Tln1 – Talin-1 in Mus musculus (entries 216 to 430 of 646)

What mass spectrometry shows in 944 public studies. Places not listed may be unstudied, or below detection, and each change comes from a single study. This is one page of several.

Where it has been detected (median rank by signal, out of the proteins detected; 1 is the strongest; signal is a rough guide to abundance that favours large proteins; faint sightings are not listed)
• marginal zone B cells [no. 350 of 4900 (1 study)]
• splenic marginal zone B cells [no. 360 of 4900 (1 study)]
• Hoxb8 progenitor cells [no. 360 of 4800 (1 study)]
• sciatic nerve [no. 390 of 5500 (6 studies, 30 to 620)]
• heart infarct border zone [no. 280 of 2900 (1 study)]
• cortico-hippocampal neurons [no. 320 of 3800 (1 study)]
• liver-recruited macrophages [no. 360 of 4600 (1 study)]
• lymph node fibroblastic reticular cells [no. 280 of 2800 (1 study)]
• intestinal crypts [no. 330 of 3800 (2 studies, 180 to 490)]
• cortical cultures (Mus musculus with Human alphaherpesvirus 1) [no. 350 of 4100 (1 study)]
• J774A.1 cells [no. 310 of 3200 (2 studies, 90 to 520)]
• cecal contents (microbial community with Mus musculus) [no. 240 of 1800 (1 study)]
• nucleus pulposus [no. 360 of 4300 (1 study)]
• jejunum [no. 370 of 4500 (4 studies, 43 to 450)]
• lung adenocarcinoma cells [no. 410 of 5500 (1 study)]
• intestine [no. 440 of 6000 (4 studies, 16 to 480)]
• pre-B cells [no. 320 of 3000 (2 studies, 160 to 470)]
• gonadal adipose tissue [no. 460 of 6400 (1 study)]
• BMA3.1A7 cells [no. 430 of 5500 (1 study)]
• pancreatic epithelial cells [no. 430 of 5400 (1 study)]
• periodontal ligament [no. 130 of 500 (1 study)]
• MEF cells [no. 430 of 5100 (1 study)]
• femur [no. 370 of 3700 (2 studies, 130 to 600)]
• AML12 cells [no. 380 of 4100 (3 studies, 130 to 870)]
• blood serum [no. 140 of 520 (3 studies, 92 to 400)]
• subcutaneous white adipose tissue [no. 480 of 6100 (3 studies, 240 to 490)]
• Pfa1 cells [no. 400 of 4100 (1 study)]
• right ventricle [no. 440 of 4800 (4 studies, 150 to 980)]
• small intestine [no. 470 of 5200 (3 studies, 290 to 690)]
• 3T3-L1 adipocytes [no. 360 of 3000 (1 study)]
• gastruloids [no. 470 of 5000 (1 study)]
• rectus femoris muscle [no. 350 of 2700 (1 study)]
• kidney tubules [no. 530 of 6100 (2 studies, 470 to 600)]
• mIMCD-3 cells [no. 490 of 5100 (2 studies, 140 to 830)]
• bronchoalveolar lavage fluid [no. 300 of 1900 (2 studies, 110 to 480)]
• activated T cells [no. 330 of 2300 (1 study)]
• left ventricle [no. 480 of 4700 (6 studies, 98 to 980)]
• BV-2 cells [no. 550 of 6000 (5 studies, 140 to 740)]
• colonic mucus [no. 280 of 1500 (1 study)]
• embryonic stem cells [no. 500 of 4900 (26 studies, middle half 290 to 960)]
• liver [no. 480 of 4500 (94 studies, middle half 190 to 870)]
• intestinal dendritic cells [no. 170 of 580 (1 study)]
• EpH4 cells [no. 310 of 1800 (1 study)]
• GT1-7 cells [no. 440 of 3700 (1 study)]
• extensor digitorum longus muscle [no. 300 of 1600 (1 study)]
• neocortex [no. 540 of 5100 (1 study)]
• ascites [no. 290 of 1500 (2 studies, 130 to 450)]
• cancer-associated fibroblasts [no. 570 of 5500 (1 study)]
• blastocyst [no. 510 of 4300 (4 studies, 230 to 740)]
• hepatoma cells [no. 740 of 8600 (1 study)]
• prefrontal cortex [no. 600 of 5600 (4 studies, 160 to 890)]
• RIL-175 cells [no. 360 of 1900 (1 study)]
• brown adipose tissue [no. 500 of 3800 (12 studies, middle half 220 to 640)]
• neuroblastoma tumor [no. 750 of 8200 (2 studies, 740 to 760)]
• muscle-tendon junction [no. 490 of 3400 (1 study)]
• prostate [no. 470 of 3100 (2 studies, 470 to 480)]
• humerus [no. 130 of 240 (1 study)]
• embryonic heart ventricle [no. 190 of 500 (1 study)]
• hematopoietic progenitor cells [no. 710 of 6600 (1 study)]
• adipose tissue [no. 710 of 6500 (1 study)]
• skin [no. 450 of 2600 (4 studies, 95 to 990)]
• cortical GFP-negative cells [no. 550 of 3900 (2 studies, 440 to 660)]
• saliva [no. 480 of 2700 (1 study)]
• astrocytes [no. 760 of 6800 (2 studies, 180 to 1300)]
• intestinal organoids [no. 620 of 4600 (3 studies, 530 to 1500)]
• neural stem cells [no. 560 of 3600 (4 studies, 98 to 2000)]
• sperm [no. 620 of 4200 (3 studies, 410 to 1000)]
• C2C12 myoblasts [no. 400 of 1700 (1 study)]
• retinal progenitor cells [no. 680 of 4700 (1 study)]
• neural progenitor cells [no. 690 of 4600 (2 studies, 160 to 1200)]
• paw skin [no. 840 of 6900 (2 studies, 840 to 850)]
• Hepa 1-6 cells [no. 900 of 7800 (1 study)]
• blood plasma [no. 310 of 900 (4 studies, 160 to 590)]
• pancreatic islets [no. 780 of 5700 (6 studies, 97 to 1300)]
• pancreatic cancer organoids [no. 780 of 5100 (1 study)]
• cardiomyocytes [no. 450 of 1600 (4 studies, 200 to 500)]
• hepatocytes [no. 820 of 5300 (4 studies, 68 to 1200)]
• medial prefrontal cortex [no. 560 of 2400 (1 study)]
• Neuro-2a cells [no. 830 of 5200 (4 studies, 630 to 1700)]
• pluripotent stem cells [no. 980 of 7000 (1 study)]
• small cell lung cancer cells [no. 900 of 5700 (1 study)]
• striatum [no. 910 of 5700 (7 studies, 160 to 1800)]
• pancreas [no. 840 of 4800 (4 studies, 28 to 1500)]
• Pfa1 embryonic fibroblasts [no. 540 of 1900 (1 study)]
• embryonic cerebral cortex [no. 990 of 6200 (2 studies, 520 to 1500)]
• CGR8 cells [no. 980 of 6000 (1 study)]
• mammary tumor cells [no. 680 of 2800 (2 studies, 110 to 1200)]
• soleus muscle [no. 690 of 2700 (7 studies, 290 to 910)]
• primary neurons [no. 960 of 5000 (2 studies, 580 to 1300)]
• pancreatic cancer cells [no. 1100 of 7100 (1 study)]
• MIN6 cells [no. 1000 of 5600 (2 studies, 380 to 1700)]
• Purkinje cells [no. 700 of 2600 (1 study)]
• skeletal muscle [no. 820 of 3300 (15 studies, middle half 340 to 1000)]
• brainstem [no. 1000 of 5000 (2 studies, 880 to 1100)]
• colon enterocytes [no. 570 of 1500 (1 study)]
• frontal cortex [no. 1100 of 5400 (2 studies)]
• neural retina [no. 1200 of 6200 (2 studies, 900 to 1400)]
• spinal cord [no. 850 of 3300 (6 studies, 290 to 1200)]
• colon crypt stem cells [no. 600 of 1600 (1 study)]
• colon absorptive progenitor cells [no. 610 of 1600 (1 study)]
• corpus callosum [no. 1100 of 5100 (2 studies, 1000 to 1200)]
• cerebral cortex [no. 1100 of 4800 (14 studies, middle half 460 to 1800)]
• brain [no. 1100 of 5000 (40 studies, middle half 440 to 1900)]
• olfactory bulb [no. 970 of 3600 (3 studies, 780 to 970)]
• triceps brachii muscle [no. 740 of 2000 (1 study)]
• intestinal epithelial cells [no. 1400 of 7300 (1 study)]
• Renca cells [no. 510 of 920 (1 study)]
• cornea [no. 570 of 1100 (1 study)]
• cerebellum [no. 1200 of 5500 (9 studies, middle half 720 to 1400)]
• inhibitory forebrain neurons [no. 1000 of 3800 (1 study)]
• primary hepatocytes [no. 1200 of 4900 (2 studies, 690 to 1800)]
• tibialis anterior muscle [no. 770 of 1900 (4 studies, 500 to 950)]
• suprachiasmatic nucleus [no. 680 of 1500 (1 study)]
• colon secretory progenitor cells [no. 600 of 1100 (1 study)]
• hypothalamus [no. 1400 of 6000 (7 studies, 720 to 2200)]
• late 1-cell embryo [no. 1300 of 5200 (2 studies, 680 to 2000)]
• late 2-cell embryo [no. 1300 of 5200 (2 studies, 680 to 2000)]
• nucleus accumbens [no. 1400 of 5400 (1 study)]
• renal proximal tubule cells [no. 900 of 2000 (1 study)]
• ventral mesencephalon [no. 770 of 1500 (1 study)]
• MII oocytes [no. 1500 of 5200 (2 studies, 790 to 2200)]
• dentate gyrus [no. 1400 of 4700 (1 study)]
• round spermatids [no. 1600 of 6100 (2 studies, 900 to 2400)]
• urine [no. 760 of 1300 (2 studies, 280 to 1200)]
• gastrocnemius muscle [no. 1200 of 3100 (6 studies, 910 to 1300)]
• hippocampus [no. 1400 of 4400 (38 studies, middle half 770 to 1900)]
• quadriceps muscle [no. 1200 of 3100 (3 studies, 310 to 1200)]
• mammary xenograft tumor (Homo sapiens with Mus musculus) [no. 2000 of 8100 (1 study)]
• retina [no. 1500 of 4500 (11 studies, middle half 950 to 2200)]
• ventral tegmental area [no. 1300 of 3200 (1 study)]
• cortex [no. 1700 of 5400 (2 studies, 1600 to 1800)]
• Paneth cells [no. 1600 of 4600 (1 study)]
• Paneth cells (Mus musculus with Salmonella enterica) [no. 1700 of 4600 (1 study)]
• embryo [no. 1800 of 5400 (2 studies, 310 to 3400)]
• full-grown oocytes [no. 1600 of 3800 (2 studies, 850 to 2300)]
• hippocampal neurons [no. 2300 of 8000 (1 study)]
• small intestine epithelium [no. 1700 of 4200 (2 studies, 1000 to 2400)]
• cerebrospinal fluid [no. 1200 of 1800 (1 study)]
• mini-oocytes [no. 2200 of 6000 (1 study)]
• oocytes [no. 1800 of 3600 (5 studies, 890 to 3100)]
• cortical neurons [no. 2300 of 5500 (7 studies, 340 to 3300)]
• mixed forebrain culture [no. 2200 of 3300 (1 study)]
• hippocampal graft (Homo sapiens with Mus musculus) [no. 3800 of 7600 (1 study)]
• forebrain excitatory neurons [no. 3100 of 4700 (1 study)]

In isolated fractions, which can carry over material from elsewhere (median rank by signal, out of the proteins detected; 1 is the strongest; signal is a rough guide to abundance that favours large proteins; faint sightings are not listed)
• dermal microvascular endothelial cells, extracellular vesicles [no. 7 of 3300 (1 study)]
• RAW264.7 osteoclast-like cells, extracellular vesicles [no. 4 of 610 (1 study)]
• urinary bladder, integral membranes [no. 8 of 1800 (1 study)]
• MH-S cells, extracellular vesicles [no. 15 of 4300 (1 study)]
• spleen, integral membranes [no. 12 of 2200 (1 study)]
• lung, integral membranes [no. 14 of 2200 (1 study)]
• primary myoblasts, cytoplasm [no. 21 of 3800 (1 study)]
• lung, soluble fraction [no. 15 of 1900 (1 study)]
• embryonic fibroblasts, chromatin gradient fraction 4 [no. 16 of 1900 (1 study)]
• small intestine, extracellular vesicles [no. 15 of 900 (1 study)]
• embryonic fibroblasts, membranes [no. 31 of 3700 (1 study)]
• C2C12 cells, extracellular vesicles [no. 12 of 540 (1 study)]
• lung, insoluble fraction [no. 25 of 2000 (1 study)]
• SCLC cells, extracellular vesicles [no. 28 of 2300 (1 study)]
• embryonic fibroblasts, cytoplasm [no. 28 of 2000 (1 study)]
• pancreatic ductal adenocarcinoma cells, integrin adhesion complexes [no. 13 of 420 (1 study)]
• bone marrow, cytoplasm [no. 55 of 7300 (1 study)]
• cytotoxic T cells, extracellular vesicles [no. 22 of 1100 (2 studies, 16 to 27)]
• T cells, extracellular vesicles [no. 19 of 620 (1 study)]
• 4T1 cells, extracellular vesicles [no. 26 of 1100 (1 study)]
• TKE2 cells, extracellular vesicles [no. 28 of 1200 (1 study)]
• MIN6 cells, extracellular vesicles [no. 29 of 1100 (1 study)]
• liver, post-nuclear supernatant [no. 56 of 3800 (1 study)]
• B16-F1 cells, extracellular vesicles [no. 35 of 1500 (1 study)]
• epiblast stem cells, chromatin [no. 60 of 4000 (1 study)]
• Melan-A cells, extracellular vesicles [no. 28 of 830 (1 study)]
• mouse embryonic fibroblasts, extracellular vesicles [no. 19 of 380 (1 study)]
• lung, nuclear extract [no. 86 of 7400 (1 study)]
• T-cell blasts, T-cell immunological synaptosomes [no. 58 of 3300 (1 study)]
• splenic dendritic cells, plasma membrane [no. 39 of 1400 (1 study)]
• bone marrow neutrophils, neutrophil extracellular traps [no. 77 of 4600 (1 study)]
• heart left ventricle, soluble fraction [no. 73 of 3800 (1 study)]
• liver, extracellular matrix [no. 63 of 2800 (1 study)]
• bone marrow-derived dendritic cells, phagosomes [no. 58 of 2300 (1 study)]
• B16-F1R2 cells, extracellular vesicles [no. 48 of 1500 (1 study)]
• pancreas, soluble fraction [no. 82 of 4000 (1 study)]
• C2C12 cells, cytoplasm [no. 110 of 6900 (1 study)]
• pancreatic cancer cells, cell surface [no. 32 of 590 (1 study)]
• RAW264.7 cells, phagosomes [no. 72 of 2800 (1 study)]
• astrocytes, culture medium [no. 83 of 3400 (1 study)]
• bone marrow neutrophils, neutrophil extracellular traps (Mus musculus with SFTS virus) [no. 97 of 4200 (1 study)]
• bone marrow c-Kit+ cells, culture medium [no. 51 of 1000 (1 study)]
• early differentiated embryonic stem cells, chromatin [no. 110 of 4200 (1 study)]
• embryonic fibroblasts, chromatin gradient fraction 5 [no. 42 of 570 (1 study)]
• kidney, extracted fraction [no. 85 of 2300 (1 study)]
• iKras PDAC cells, RNA-bound proteins (OOPS interface) [no. 83 of 2200 (1 study)]
• T-cell blasts, exosomes [no. 100 of 3100 (1 study)]
• iKras PDAC cells, OOPS organic phase [no. 94 of 2600 (1 study)]
• blood plasma, extracellular vesicles [no. 72 of 1500 (3 studies, 29 to 530)]
• 67NR cells, extracellular vesicles [no. 42 of 510 (1 study)]
• MC3T3-E1 osteoblasts, extracellular vesicles [no. 48 of 650 (1 study)]
• bone marrow-derived macrophages, phagosomes [no. 89 of 2100 (1 study)]
• mast cell intracellular traps, secretome [no. 41 of 440 (1 study)]
• lung, extracellular vesicles [no. 110 of 2600 (1 study)]
• gonadal white adipocytes, culture medium [no. 180 of 6900 (1 study)]
• bone marrow-derived macrophages, extracellular vesicles [no. 62 of 830 (1 study)]
• brain endothelial cells, culture medium [no. 100 of 2000 (1 study)]
• prostate dorsolateral lobe, extracellular matrix [no. 77 of 1200 (1 study)]
• bone marrow, membranes [no. 210 of 8500 (1 study)]
• 9091 pancreatic cancer cells, culture medium [no. 120 of 2700 (1 study)]
• mast cells, secretome [no. 43 of 340 (1 study)]
• gastrocnemius muscle, soluble fraction [no. 150 of 4300 (1 study)]
• E0771 LM2 cells, plasma membrane [no. 140 of 3300 (1 study)]
• bone marrow-derived macrophages, culture medium [no. 84 of 1200 (1 study)]
• pancreatic cancer cells, culture medium [no. 130 of 2800 (1 study)]
• small intestinal epithelial cells, cytosol [no. 180 of 4900 (1 study)]
• B16-F10 cells, extracellular vesicles [no. 100 of 1400 (2 studies, 70 to 130)]
• RAW264.7 cells, culture medium [no. 72 of 680 (1 study)]
• blood serum, depleted of abundant proteins [no. 78 of 780 (3 studies, 29 to 140)]
• COPI vesicles [no. 67 of 560 (1 study)]
• C2C12 myotubes, culture medium [no. 100 of 1200 (1 study)]